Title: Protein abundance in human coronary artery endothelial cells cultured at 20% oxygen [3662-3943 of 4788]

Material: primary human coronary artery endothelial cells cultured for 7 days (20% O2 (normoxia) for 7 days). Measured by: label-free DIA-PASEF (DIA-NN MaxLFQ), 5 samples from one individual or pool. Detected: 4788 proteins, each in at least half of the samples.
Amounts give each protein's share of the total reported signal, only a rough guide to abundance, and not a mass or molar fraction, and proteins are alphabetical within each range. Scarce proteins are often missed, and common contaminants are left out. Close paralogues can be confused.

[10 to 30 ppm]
- AAGAB, Alpha- and gamma-adaptin-binding protein p34
- AARS2, Alanine--tRNA ligase, mitochondrial
- ACAD8, Isobutyryl-CoA dehydrogenase, mitochondrial
- ACADSB, Short/branched chain specific acyl-CoA dehydrogenase, mitochondrial
- ADGRL2, Adhesion G protein-coupled receptor L2
- ADNP, Activity-dependent neuroprotector homeobox protein
- AGL, Glycogen debranching enzyme
- AIF1L, Allograft inflammatory factor 1-like
- ALG11, GDP-Man:Man(3)GlcNAc(2)-PP-Dol alpha-1,2-mannosyltransferase
- ANAPC5, Anaphase-promoting complex subunit 5
- ANKHD1, Ankyrin repeat and KH domain-containing protein 1
- ANKLE2, Ankyrin repeat and LEM domain-containing protein 2
- AP1S2, AP-1 complex subunit sigma-2
- ARFGEF2, Brefeldin A-inhibited guanine nucleotide-exchange protein 2
- ARHGEF12, Rho guanine nucleotide exchange factor 12
- ARMC8, Armadillo repeat-containing protein 8
- ASCC1, Activating signal cointegrator 1 complex subunit 1
- ASH2L, Set1/Ash2 histone methyltransferase complex subunit ASH2
- ASRGL1, Isoaspartyl peptidase/L-asparaginase
- ATM, Serine-protein kinase ATM
- ATP11C, Phospholipid-transporting ATPase IG
- ATP6V0A1, V-type proton ATPase 116 kDa subunit a 1
- ATRX, Transcriptional regulator ATRX
- B4GALT7, Beta-1,4-galactosyltransferase 7
- BCAS3, BCAS3 microtubule associated cell migration factor
- BCKDHA, 2-oxoisovalerate dehydrogenase subunit alpha, mitochondrial
- BCKDK, Branched-chain alpha-ketoacid dehydrogenase kinase
- BECN1, Beclin-1
- BET1L, BET1-like protein
- BTAF1, TATA-binding protein-associated factor 172
- C2orf49, Ashwin
- CAP2, Adenylyl cyclase-associated protein 2
- CCDC137, Coiled-coil domain-containing protein 137
- CCNYL1/CCNY, Cyclin-Y-like protein 1
- CD200, OX-2 membrane glycoprotein
- CD2BP2, CD2 antigen cytoplasmic tail-binding protein 2
- CDH11, Cadherin-11
- CDKAL1, Threonylcarbamoyladenosine tRNA methylthiotransferase
- CFDP1, Craniofacial development protein 1
- CLCN7, H(+)/Cl(-) exchange transporter 7
- CLU, Clusterin
- COG2, Conserved oligomeric Golgi complex subunit 2
- COG4, Conserved oligomeric Golgi complex subunit 4
- COG5, Conserved oligomeric Golgi complex subunit 5
- COG7, Conserved oligomeric Golgi complex subunit 7
- COL5A2, Collagen alpha-2(V) chain
- COPS7A, COP9 signalosome complex subunit 7a
- CRADD, Death domain-containing protein CRADD
- CRYZL1, Quinone oxidoreductase-like protein 1
- CWC27, Spliceosome-associated protein CWC27 homolog
- CWF19L1, CWF19-like protein 1
- CXorf38, Uncharacterized protein CXorf38
- DBT, Lipoamide acyltransferase component of branched-chain alpha-keto acid dehydrogenase complex, mitochondrial
- DCAF13, DDB1- and CUL4-associated factor 13
- DCAF8, DDB1- and CUL4-associated factor 8
- DCAKD, Dephospho-CoA kinase domain-containing protein
- DCTPP1, dCTP pyrophosphatase 1
- DDX19B, ATP-dependent RNA helicase DDX19B
- DDX49, Probable ATP-dependent RNA helicase DDX49
- DGLUCY, D-glutamate cyclase, mitochondrial
- DHRS1, Dehydrogenase/reductase SDR family member 1
- DHX38, Pre-mRNA-splicing factor ATP-dependent RNA helicase PRP16
- DHX8, ATP-dependent RNA helicase DHX8
- DIDO1, Death-inducer obliterator 1
- DIMT1, Dimethyladenosine transferase
- DIPK1B, Divergent protein kinase domain 1B
- DIS3L2, DIS3-like exonuclease 2
- DNAJC17, DnaJ homolog subfamily C member 17
- DNMT1, DNA (cytosine-5)-methyltransferase 1
- DPAGT1, UDP-N-acetylglucosamine--dolichyl-phosphate N-acetylglucosaminephosphotransferase
- DPF2, Zinc finger protein ubi-d4
- EDC3, Enhancer of mRNA-decapping protein 3
- EFNB2, Ephrin-B2
- EIF4EBP1, Eukaryotic translation initiation factor 4E-binding protein 1
- ELP2, Elongator complex protein 2
- EML2, Echinoderm microtubule-associated protein-like 2
- EPS8, Epidermal growth factor receptor kinase substrate 8
- ERBIN, Erbin
- ERCC3, General transcription and DNA repair factor IIH helicase/translocase subunit XPB
- ERGIC2, Endoplasmic reticulum-Golgi intermediate compartment protein 2
- EXOSC9, Exosome complex component RRP45
- FADD, FAS-associated death domain protein
- FAM120B, Constitutive coactivator of peroxisome proliferator-activated receptor gamma
- FAM91A1, Protein FAM91A1
- FAR1, Fatty acyl-CoA reductase 1
- FBXL18, F-box/LRR-repeat protein 18
- FBXL8, F-box/LRR-repeat protein 8
- FBXO30, F-box only protein 30
- FBXO7, F-box only protein 7
- FDX1, Adrenodoxin, mitochondrial
- FKBP14, Peptidyl-prolyl cis-trans isomerase FKBP14
- FMC1, Protein FMC1 homolog
- FMR1, Fragile X messenger ribonucleoprotein 1
- FOXRED1, FAD-dependent oxidoreductase domain-containing protein 1
- FRMD4A, FERM domain-containing protein 4A
- FSD1, Fibronectin type III and SPRY domain-containing protein 1
- FYCO1, FYVE and coiled-coil domain-containing protein 1
- FZD6, Frizzled-6
- GAN, Gigaxonin
- GCLC, Glutamate--cysteine ligase catalytic subunit
- GEMIN7, Gem-associated protein 7
- GFM2, Ribosome-releasing factor 2, mitochondrial
- GID8, Glucose-induced degradation protein 8 homolog
- GNPAT, Dihydroxyacetone phosphate acyltransferase
- GPD1L, Glycerol-3-phosphate dehydrogenase 1-like protein
- GPHN, Gephyrin
- GPN1, GPN-loop GTPase 1
- GRAP, GRB2-related adapter protein
- GSKIP, GSK3B-interacting protein
- GSTM2, Glutathione S-transferase Mu 2
- GXYLT1, Glucoside xylosyltransferase 1
- HDHD2, Haloacid dehalogenase-like hydrolase domain-containing protein 2
- HLA-B/HLA-A/HLA-C, HLA class I histocompatibility antigen, B alpha chain
- HMBS, Porphobilinogen deaminase
- HS2ST1, Heparan sulfate 2-O-sulfotransferase 1
- HYCC1, Hyccin
- IBA57, Iron-sulfur cluster assembly factor IBA57, mitochondrial
- INTS13, Integrator complex subunit 13
- IPO8, Importin-8
- JCAD, Junctional cadherin 5-associated protein
- KEAP1, Kelch-like ECH-associated protein 1
- KLC2, Kinesin light chain 2
- LAMA5, Laminin subunit alpha-5
- LANCL2, LanC-like protein 2
- LAPTM4A, Lysosomal-associated transmembrane protein 4A
- LEMD3, Inner nuclear membrane protein Man1
- LIG3, DNA ligase 3
- LIX1L, LIX1-like protein
- LPGAT1, Acyl-CoA:lysophosphatidylglycerol acyltransferase 1
- LRBA, Lipopolysaccharide-responsive and beige-like anchor protein
- LYN, Tyrosine-protein kinase Lyn
- MAD1L1, Mitotic spindle assembly checkpoint protein MAD1
- MAFF, Transcription factor MafF
- MAIP1, m-AAA protease-interacting protein 1, mitochondrial
- MAPK12, Mitogen-activated protein kinase 12
- MAPK8/MAPK9/MAPK10, Mitogen-activated protein kinase 8
- MARCHF5, E3 ubiquitin-protein ligase MARCHF5
- ME3, NADP-dependent malic enzyme, mitochondrial
- MFN2, Mitofusin-2
- MIA2, Melanoma inhibitory activity protein 2
- MICU2, Calcium uptake protein 2, mitochondrial
- MIER1, Mesoderm induction early response protein 1
- MOV10, Helicase MOV-10
- MPV17, Mitochondrial inner membrane protein Mpv17
- MRPL14, Large ribosomal subunit protein uL14m
- MRPS14, Small ribosomal subunit protein uS14m
- MSH6, DNA mismatch repair protein Msh6
- MTHFD2, Bifunctional methylenetetrahydrofolate dehydrogenase/cyclohydrolase, mitochondrial
- MTMR12, Myotubularin-related protein 12
- MTMR2, Phosphatidylinositol-3,5-bisphosphate 3-phosphatase MTMR2
- MTR, Methionine synthase
- MXRA7, Matrix-remodeling-associated protein 7
- MYCBP2, E3 ubiquitin-protein ligase MYCBP2
- MYL6B, Myosin light chain 6B
- NBN, Nibrin
- NCAPG, Condensin complex subunit 3
- NCDN, Neurochondrin
- NDUFAF4, NADH dehydrogenase [ubiquinone] 1 alpha subcomplex assembly factor 4
- NEGR1, Neuronal growth regulator 1
- NFIB, Nuclear factor 1 B-type
- NGLY1, Peptide-N(4)-(N-acetyl-beta-glucosaminyl)asparagine amidase
- NMRK1, Nicotinamide riboside kinase 1
- NOC4L, Nucleolar complex protein 4 homolog
- NOL7, U3 small nucleolar RNA-associated protein NOL7
- NOM1, Nucleolar MIF4G domain-containing protein 1
- NOP14, Nucleolar protein 14
- NOP9, Nucleolar protein 9
- NSUN4, 5-cytosine rRNA methyltransferase NSUN4
- NT5C3A, Cytosolic 5'-nucleotidase 3A
- NUDT10/NUDT11, Diphosphoinositol polyphosphate phosphohydrolase 3-alpha
- NUDT9, ADP-ribose pyrophosphatase, mitochondrial
- NUP43, Nucleoporin Nup43
- ODR4, Protein odr-4 homolog
- OGFOD3, 2-oxoglutarate and iron-dependent oxygenase domain-containing protein 3
- ORMDL2, ORM1-like protein 2
- OTUD7B, OTU domain-containing protein 7B
- PAAF1, Proteasomal ATPase-associated factor 1
- PAF1, RNA polymerase II-associated factor 1 homolog
- PALS1, Protein PALS1
- PAPOLA, Poly(A) polymerase alpha
- PARP12, Protein mono-ADP-ribosyltransferase PARP12
- PEDS1, Plasmanylethanolamine desaturase 1
- PEX19, Peroxisomal biogenesis factor 19
- PGPEP1, Pyroglutamyl-peptidase 1
- PHACTR2, Phosphatase and actin regulator 2
- PIEZO1, Piezo-type mechanosensitive ion channel component 1
- PLXNB2, Plexin-B2
- POGZ, Pogo transposable element with ZNF domain
- POLR1E, DNA-directed RNA polymerase I subunit RPA49
- POLR2G, DNA-directed RNA polymerase II subunit RPB7
- PPIL3, Peptidyl-prolyl cis-trans isomerase-like 3
- PPIL4, Peptidyl-prolyl cis-trans isomerase-like 4
- PPP4R2, Serine/threonine-protein phosphatase 4 regulatory subunit 2
- PPP4R3A, Serine/threonine-protein phosphatase 4 regulatory subunit 3A
- PSEN1, Presenilin-1
- QSOX1, Sulfhydryl oxidase 1
- RAB31, Ras-related protein Rab-31
- RABGEF1, Rab5 GDP/GTP exchange factor
- RARS2, Probable arginine--tRNA ligase, mitochondrial
- RBBP6, E3 ubiquitin-protein ligase RBBP6
- RBM27, RNA-binding protein 27
- RBM33, RNA-binding protein 33
- RDH13, Retinol dehydrogenase 13
- REEP3, Receptor expression-enhancing protein 3
- RFC1, Replication factor C subunit 1
- RFC2, Replication factor C subunit 2
- RFC4, Replication factor C subunit 4
- RIGI, Antiviral innate immune response receptor RIG-I
- RIN2, Ras and Rab interactor 2
- RPS19BP1, Active regulator of SIRT1
- RPTOR, Regulatory-associated protein of mTOR
- RSL24D1, Probable ribosome biogenesis protein RLP24
- SCAF4, SR-related and CTD-associated factor 4
- SELENBP1, Methanethiol oxidase
- SH3BGRL2, SH3 domain-binding glutamic acid-rich-like protein 2
- SHTN1, Shootin-1
- SIGMAR1, Sigma non-opioid intracellular receptor 1
- SIRT2, NAD-dependent protein deacetylase sirtuin-2
- SLC12A9, Solute carrier family 12 member 9
- SLC4A1AP, Kanadaptin
- SLC7A1, High affinity cationic amino acid transporter 1
- SLC9A1, Sodium/hydrogen exchanger 1
- SMPD4, Sphingomyelin phosphodiesterase 4
- SPC24, Kinetochore protein Spc24
- STAG2, Cohesin subunit SA-2
- STAMBP, STAM-binding protein
- STEAP3, Metalloreductase STEAP3
- STK38L, Serine/threonine-protein kinase 38-like
- STK4, Serine/threonine-protein kinase 4
- STX6, Syntaxin-6
- STXBP2, Syntaxin-binding protein 2
- STXBP5, Syntaxin-binding protein 5
- SURF1, Surfeit locus protein 1
- SYF2, Pre-mRNA-splicing factor SYF2
- SYNE3, Nesprin-3
- TAB1, TGF-beta-activated kinase 1 and MAP3K7-binding protein 1
- TAMM41, Phosphatidate cytidylyltransferase, mitochondrial
- TATDN1, Deoxyribonuclease TATDN1
- TBC1D22A, TBC1 domain family member 22A
- TBCEL, Tubulin-specific chaperone cofactor E-like protein
- TBRG4, FAST kinase domain-containing protein 4
- TCF25, Ribosome quality control complex subunit TCF25
- THOC7, THO complex subunit 7
- THSD4, Thrombospondin type-1 domain-containing protein 4
- TIMM8A, Mitochondrial import inner membrane translocase subunit Tim8 A
- TMEM106B, Transmembrane protein 106B
- TNFRSF10D, Tumor necrosis factor receptor superfamily member 10D
- TNIK, TRAF2 and NCK-interacting protein kinase
- TOE1, Target of EGR1 protein 1
- TP53I11, Tumor protein p53-inducible protein 11
- TRAPPC11, Trafficking protein particle complex subunit 11
- TRAPPC8, Trafficking protein particle complex subunit 8
- TRIM5, Tripartite motif-containing protein 5
- TTC27, Tetratricopeptide repeat protein 27
- UACA, Uveal autoantigen with coiled-coil domains and ankyrin repeats
- UBAC1, Ubiquitin-associated domain-containing protein 1
- UBASH3B, Ubiquitin-associated and SH3 domain-containing protein B
- UBE2E3, Ubiquitin-conjugating enzyme E2 E3
- UBE2L6, Ubiquitin/ISG15-conjugating enzyme E2 L6
- UBQLN1, Ubiquilin-1
- UCK2, Uridine-cytidine kinase 2
- UGGT2, UDP-glucose:glycoprotein glucosyltransferase 2
- UTP11, Probable U3 small nucleolar RNA-associated protein 11
- UTP15, U3 small nucleolar RNA-associated protein 15 homolog
- UTP6, U3 small nucleolar RNA-associated protein 6 homolog
- VAC14, Protein VAC14 homolog
- VIRMA, Protein virilizer homolog
- VPS37A, Vacuolar protein sorting-associated protein 37A
- VPS53, Vacuolar protein sorting-associated protein 53 homolog
- VRK1, Serine/threonine-protein kinase VRK1
- VTI1A, Vesicle transport through interaction with t-SNAREs homolog 1A
- VWA5A, von Willebrand factor A domain-containing protein 5A
- VWA8, von Willebrand factor A domain-containing protein 8
- WDR33, pre-mRNA 3' end processing protein WDR33
- WDR46, WD repeat-containing protein 46
- WDR48, WD repeat-containing protein 48
- WFS1, Wolframin
- WTAP, Pre-mRNA-splicing regulator WTAP
- XRCC1, DNA repair protein XRCC1
- ZC3H11A, Zinc finger CCCH domain-containing protein 11A
- ZC3H4, Zinc finger CCCH domain-containing protein 4
- ZCCHC8, Zinc finger CCHC domain-containing protein 8